**jph1a (Junctophilin) in Danio rerio [ENSDARP00000075936]**

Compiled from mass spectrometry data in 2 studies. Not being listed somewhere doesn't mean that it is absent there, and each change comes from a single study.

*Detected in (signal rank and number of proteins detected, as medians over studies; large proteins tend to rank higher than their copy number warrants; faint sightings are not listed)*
• ventricle [no. 1300 of 5000 (1 study)]
• atrium [no. 1400 of 5300 (1 study)]
• larval trunk [no. 2600 of 5700 (1 study)]